## pbpX – Penicillin-binding protein 2X, Streptococcus pneumoniae

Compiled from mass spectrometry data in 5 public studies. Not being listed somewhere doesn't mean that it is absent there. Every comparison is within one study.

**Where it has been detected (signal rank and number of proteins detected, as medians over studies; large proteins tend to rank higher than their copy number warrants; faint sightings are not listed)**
cultured cells: rank 390 of 1100 (4 studies, 300 to 550)

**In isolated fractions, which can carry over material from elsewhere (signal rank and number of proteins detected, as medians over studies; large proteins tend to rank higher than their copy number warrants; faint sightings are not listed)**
cultured cells, extracellular vesicles: rank 80 of 660 (1 study)

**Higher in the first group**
Streptococcus pneumoniae strain BHN418 cultured to exponential phase; in vivo-mimicking metal medium (IVM-CDM) vs standard CDM: 1.7x (n=3)